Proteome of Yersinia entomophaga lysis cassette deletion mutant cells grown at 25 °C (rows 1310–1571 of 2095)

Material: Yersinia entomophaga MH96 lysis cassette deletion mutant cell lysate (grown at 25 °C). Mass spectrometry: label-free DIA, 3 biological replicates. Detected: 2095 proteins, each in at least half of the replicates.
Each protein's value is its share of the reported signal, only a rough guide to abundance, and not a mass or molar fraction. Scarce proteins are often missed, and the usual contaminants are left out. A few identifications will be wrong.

PL78_06810 [A0A3S6EYM7]: 47 ppm; PL78_06025 [A0A3S6EYK8]: 47 ppm; wecF [A0A3S6F0G1]: 47 ppm; PL78_14090 [A0A3S6F2J0]: 47 ppm; aroL [A0A3S6EYW1]: 47 ppm; PL78_01435 [A0A3S6EVJ4]: 47 ppm; rlmN [A0A3S6F4D8]: 47 ppm; PL78_12515 [A0A3S6F1X5]: 47 ppm; PL78_18180 [A0A3S6F508]: 47 ppm; PL78_10420 [A0A3S6F0T7]: 47 ppm; folP [A0A3S6F2E9]: 46 ppm; PL78_18520 [A0A3S6F539]: 46 ppm; PL78_12320 [A0A3S6F1Y7]: 46 ppm; queC [A0A3S6EVF5]: 46 ppm; PL78_10460 [A0A3S6F1L8]: 46 ppm; PL78_08125 [A0A3S6EZM1]: 46 ppm; mrdB [A0A3S6EVE1]: 46 ppm; PL78_04890 [A0A3S6EXI2]: 46 ppm; hisI [A0A3S6EW14]: 45 ppm; trmA [A0A3S6F0J9]: 45 ppm; PL78_01910 [A0A3S6EVU1]: 45 ppm.
PL78_15235 [A0A3S6F368]: 45 ppm; Yen3 (yen3) [B6A871]: 45 ppm; PL78_09580 [A0A3S6F0F6]: 45 ppm; fadR [A0A3S6EXE5]: 45 ppm; tmk [A0A3S6EWJ5]: 45 ppm; PL78_07875 [A0A3S6EZH2]: 45 ppm; PL78_07790 [A0A3S6EZ35]: 45 ppm; PL78_03655 [A0A3S6EX09]: 45 ppm; PL78_05705 [A0A3S6EY57]: 45 ppm; PL78_18650 [A0A3S6F516]: 44 ppm; PL78_02905 [A0A3S6EY14]: 44 ppm; PL78_17440 [A0A3S6F4G6]: 44 ppm; anmK [A0A3S6EYH3]: 44 ppm; PL78_10945 [A0A3S6F0S3]: 44 ppm; cca [A0A3S6F074]: 44 ppm; PL78_11775 [A0A3S6F2X3]: 44 ppm; PL78_10820 [A0A3S6F105]: 44 ppm; PL78_11505 [A0A3S6F1D0]: 44 ppm; ubiK [A0A3S6F0C3]: 44 ppm; glgB [A0A3S6F1I6]: 43 ppm; PL78_17875 [A0A3S6F537]: 43 ppm.
PL78_14360 [A0A3S6F2R8]: 43 ppm; PL78_11040 [A0A3S6F2I6]: 43 ppm; PL78_10690 [A0A3S6F2A8]: 43 ppm; avtA [A0A3S6F1U6]: 43 ppm; iscR [A0A3S6F4X1]: 43 ppm; sdhD [A0A3S6EVJ1]: 43 ppm, found in 2 of 3; PL78_17550 [A0A3S6F5J0]: 43 ppm; PL78_01610 [A0A3S6EVM4]: 43 ppm; PL78_04085 [A0A3S6EX21]: 43 ppm; PL78_01770 [A0A3S6EWU2]: 43 ppm; PL78_08130 [A0A3S6F0U0]: 43 ppm; PL78_02705 [A0A3S6EXX6]: 43 ppm; aqpZ [A0A3S6EWX2]: 43 ppm; PL78_02455 [A0A3S6EXS5]: 42 ppm; PL78_05655 [A0A3S6EY46]: 42 ppm; lnt [A0A3S6EVD9]: 42 ppm; rihA [A0A3S6EVD5]: 42 ppm; lgt [A0A3S6F174]: 42 ppm; PL78_03635 [A0A3S6EWV0]: 42 ppm; mltC [A0A3S6F0F0]: 42 ppm; PL78_08525 [A0A3S6EZI7]: 42 ppm.
PL78_18865 [A0A3S6F6D1]: 42 ppm; PL78_16850 [A0A3S6F457]: 42 ppm; PL78_18620 [A0A3S6F560]: 42 ppm; mrdA [A0A3S6EWH2]: 42 ppm; uvrD [A0A3S6EYY9]: 42 ppm; PL78_18680 [A0A3S6F5G3]: 42 ppm; solA [A0A3S6EWY3]: 42 ppm; PL78_17075 [A0A3S6F5A3]: 42 ppm; PL78_11530 [A0A3S6F140]: 42 ppm; frsA [A0A3S6EYE8]: 42 ppm; cmtB [A0A3S6F3W8]: 42 ppm; PL78_07810 [A0A3S6EZB1]: 41 ppm; kefC [A0A3S6F0G0]: 41 ppm; PL78_02565 [A0A3S6EW81]: 41 ppm; PL78_11450 [A0A3S6F175]: 41 ppm; PL78_08490 [A0A3S6EZQ6]: 41 ppm; PL78_17815 [A0A3S6F4Z4]: 41 ppm; PL78_15370 [A0A3S6F3E4]: 41 ppm; PL78_04665 [A0A3S6EXF5]: 41 ppm; PL78_18675 [A0A3S6F5A0]: 41 ppm; ribB [A0A3S6F0B3]: 41 ppm.
trmD [A0A3S6F306]: 41 ppm; PL78_07520 [A0A3S6EZ07]: 41 ppm; PL78_12130 [A0A3S6F340]: 40 ppm; ung [A0A3S6F4R9]: 40 ppm; PL78_15070 [A0A3S6F384]: 40 ppm; PL78_17540 [A0A3S6F4I7]: 40 ppm; oppB [A0A3S6EXG7]: 40 ppm; nudE [A0A3S6F2A0]: 40 ppm; PL78_15350 [A0A3S6F381]: 40 ppm; nirD [A0A3S6F153]: 40 ppm; PL78_18610 [A0A3S6F556]: 40 ppm; PL78_12490 [A0A3S6F1N4]: 40 ppm; PL78_00740 [A0A3S6EVK8]: 40 ppm; birA [A0A3S6F067]: 40 ppm; PL78_11980 [A0A3S6F1D3]: 40 ppm; dpiA [A0A3S6F5F1]: 39 ppm; PL78_15060 [A0A3S6F365]: 39 ppm; PL78_17555 [A0A3S6F4K6]: 39 ppm; pdxY [A0A3S6EY26]: 39 ppm; PL78_01650 [A0A3S6EXB4]: 39 ppm; PL78_06505 [A0A3S6EZY9]: 39 ppm.
mtnC [A0A3S6EYG8]: 39 ppm; trpA [A0A3S6EXI9]: 39 ppm; PL78_04695 [A0A3S6EXE6]: 39 ppm; PL78_01035 [A0A3S6EVT7]: 39 ppm; PL78_02795 [A0A3S6EWB2]: 39 ppm; PL78_10705 [A0A3S6F0S4]: 39 ppm; PL78_13190 [A0A3S6F226]: 39 ppm; PL78_02210 [A0A3S6EW02]: 39 ppm; PL78_10735 [A0A3S6F147]: 39 ppm; rcsD [A0A3S6F467]: 38 ppm; PL78_09810 [A0A3S6F0A3]: 38 ppm; zntB [A0A3S6EXW9]: 38 ppm; PL78_10495 [A0A3S6F0I5]: 38 ppm; PL78_18990 [A0A3S6F5R3]: 38 ppm; PL78_11975 [A0A3S6F312]: 38 ppm; bepA [A0A3S6F530]: 38 ppm; PL78_10830 [A0A3S6F0R2]: 38 ppm; PL78_04590 [A0A3S6EXT5]: 38 ppm; PL78_01010 [A0A3S6EVA2]: 38 ppm; PL78_08915 [A0A3S6EZN4]: 37 ppm; PL78_18695 [A0A3S6F6Z6]: 37 ppm.
lpxL [A0A3S6EWM8]: 37 ppm; PL78_11955 [A0A3S6F1L5]: 37 ppm; PL78_05230 [A0A3S6EXR3]: 37 ppm; PL78_01935 [A0A3S6EWB6]: 37 ppm; PL78_02595 [A0A3S6EW71]: 37 ppm; PL78_03225 [A0A3S6EWK6]: 37 ppm; PL78_13480 [A0A3S6F2L8]: 37 ppm; apaG [A0A3S6F3H1]: 37 ppm; PL78_02535 [A0A3S6EWE2]: 37 ppm; uvrB [A0A3S6EXC4]: 37 ppm; corA [A0A3S6EYX3]: 37 ppm; PL78_17825 [A0A3S6F527]: 36 ppm; PL78_04620 [A0A3S6EXC7]: 36 ppm; PL78_10390 [A0A3S6F249]: 36 ppm; PL78_18545 [A0A3S6F6U6]: 36 ppm; PL78_15745 [A0A3S6F3W2]: 36 ppm; ybeY [A0A3S6EX36]: 36 ppm; PL78_01400 [A0A3S6EWL9]: 36 ppm; PL78_00720 [A0A3S6EV56]: 36 ppm; glnD [A0A3S6F144]: 36 ppm; PL78_16640 [A0A3S6F5J6]: 36 ppm.
PL78_01485 [A0A3S6EVK5]: 36 ppm; PL78_17015 [A0A3S6F490]: 36 ppm; tyrA [A0A3S6F2X7]: 36 ppm; PL78_02115 [A0A3S6EVY6]: 36 ppm; dnaA [A0A3S6F225]: 35 ppm; gloB [A0A3S6EYL8]: 35 ppm; msrA [A0A3S6F1X7]: 35 ppm; rsmD [A0A3S6EYS0]: 35 ppm; galK [A0A3S6EXA6]: 35 ppm; PL78_19180 [A0A3S6F5V0]: 35 ppm; hscB [A0A3S6F4C8]: 35 ppm; PL78_14270 [A0A3S6F3R0]: 35 ppm; PL78_09060 [A0A3S6F014]: 35 ppm; rnfG [A0A3S6EY35]: 35 ppm; PL78_06010 [A0A3S6EZ74]: 35 ppm; PL78_10725 [A0A3S6F137]: 35 ppm; PL78_17210 [A0A3S6F491]: 35 ppm; PL78_16435 [A0A3S6F494]: 35 ppm; ubiG [A0A3S6F454]: 34 ppm; PL78_12240 [A0A3S6F1I4]: 34 ppm; PL78_18870 [A0A3S6F5B0]: 34 ppm.
PL78_19010 [A0A3S6F5D3]: 34 ppm; dnaX [A0A3S6EV27]: 34 ppm; PL78_10335 [A0A3S6F0V9]: 34 ppm; amn [A0A3S6EXY2]: 34 ppm; tauD [A0A3S6F118]: 34 ppm; msrB [A0A3S6EZ15]: 34 ppm; pcm [A0A3S6F2V8]: 34 ppm; PL78_12520 [A0A3S6F227]: 34 ppm; PL78_11520 [A0A3S6F1J9]: 34 ppm; cysH [A0A3S6F2Q1]: 34 ppm; PL78_00535 [A0A3S6EUZ8]: 34 ppm; arnD [A0A3S6EY65]: 33 ppm; gcvR [A0A3S6F3K4]: 33 ppm; PL78_02465 [A0A3S6EW60]: 33 ppm; ubiC [A0A3S6F2H6]: 33 ppm; PL78_14710 [A0A3S6F2W5]: 33 ppm; alr [A0A3S6F187]: 33 ppm; PL78_02380 [A0A3S6EW48]: 33 ppm; coaD [A0A3S6EZ82]: 33 ppm; PL78_13690 [A0A3S6F2B3]: 33 ppm; pheA [A0A3S6F302]: 33 ppm.
PL78_09790 [A0A3S6F045]: 33 ppm; aas [A0A3S6F024]: 33 ppm; murI [A0A3S6EYZ2]: 33 ppm; PL78_05365 [A0A3S6EY41]: 33 ppm; hemH [A0A3S6EVB7]: 33 ppm; PL78_12015 [A0A3S6F1E0]: 33 ppm; apaH [A0A3S6F2H8]: 32 ppm; PL78_04680 [A0A3S6EXE4]: 32 ppm; PL78_11870 [A0A3S6F1S1]: 32 ppm, found in 2 of 3; PL78_17235 [A0A3S6F4I4]: 32 ppm; PL78_11930 [A0A3S6F1C3]: 32 ppm, found in 2 of 3; uppP [A0A3S6F0B6]: 32 ppm; cyaY [A0A3S6EYV8]: 32 ppm; PL78_07990 [A0A3S6EZ76]: 32 ppm; PL78_05450 [A0A3S6EXU4]: 32 ppm; ftsW [A0A3S6F2U3]: 32 ppm; gltS [A0A3S6EZP2]: 32 ppm; wecG [A0A3S6EYW2]: 32 ppm; glpC [A0A3S6EYT0]: 32 ppm; truA [A0A3S6F3Y5]: 32 ppm; PL78_18000 [A0A3S6F6D2]: 32 ppm.
PL78_13485 [A0A3S6F3U1]: 32 ppm; selA [A0A3S6F1M6]: 32 ppm; PL78_17195 [A0A3S6F4B3]: 32 ppm; PL78_05590 [A0A3S6EXX2]: 31 ppm; PL78_11995 [A0A3S6F2H5]: 31 ppm; nnrD [A0A3S6F263]: 31 ppm; PL78_17490 [A0A3S6F4H7]: 31 ppm; PL78_15065 [A0A3S6F453]: 31 ppm; PL78_10845 [A0A3S6F0Q4]: 31 ppm; mpaA [A0A3S6EZH9]: 31 ppm; PL78_11070 [A0A3S6F152]: 31 ppm; PL78_09785 [A0A3S6F1T1]: 31 ppm; hdfR [A0A3S6EZF7]: 31 ppm; PL78_13595 [A0A3S6F2N8]: 31 ppm; PL78_05570 [A0A3S6EY83]: 31 ppm; PL78_16575 [A0A3S6F493]: 30 ppm; PL78_11555 [A0A3S6F1D8]: 30 ppm; PL78_00575 [A0A3S6EV95]: 30 ppm; PL78_02665 [A0A3S6EWA1]: 30 ppm; rsmJ [A0A3S6F1F9]: 30 ppm; PL78_03965 [A0A3S6EX06]: 30 ppm.
hemG [A0A3S6EYN7]: 30 ppm; PL78_02060 [A0A3S6EVX0]: 30 ppm; PL78_08745 [A0A3S6F008]: 30 ppm; PL78_15355 [A0A3S6F3C6]: 30 ppm; PL78_18200 [A0A3S6F6I6]: 30 ppm; PL78_15225 [A0A3S6F3E7]: 30 ppm; PL78_02435 [A0A3S6EWB9]: 30 ppm; PL78_02365 [A0A3S6EW38]: 29 ppm; zapD [A0A3S6F449]: 29 ppm; PL78_08505 [A0A3S6EZU1]: 29 ppm; PL78_12765 [A0A3S6F289]: 29 ppm; PL78_16650 [A0A3S6F416]: 29 ppm; hutH [A0A3S6F1K5]: 29 ppm; dgt [A0A3S6F2S7]: 29 ppm; PL78_08205 [A0A3S6EZD9]: 29 ppm; PL78_11005 [A0A3S6F0Y2]: 29 ppm; PL78_15675 [A0A3S6F3L0]: 29 ppm; PL78_02865 [A0A3S6EWE3]: 29 ppm; rraB [A0A3S6F2C5]: 29 ppm; PL78_05425 [A0A3S6EZF0]: 29 ppm; PL78_05050 [A0A3S6EY24]: 29 ppm.
PL78_03715 [A0A3S6EXB8]: 29 ppm; PL78_16120 [A0A3S6F3Z8]: 29 ppm; cysD [A0A3S6F2S8]: 29 ppm; PL78_07085 [A0A3S6EYQ7]: 29 ppm; flgE [A0A3S6F663]: 29 ppm; PL78_07985 [A0A3S6EZ58]: 29 ppm; PL78_15985 [A0A3S6F3X8]: 29 ppm; btuE [A0A3S6EY58]: 28 ppm; purK [A0A3S6EVM9]: 28 ppm; sbcB [A0A3S6F4M7]: 28 ppm.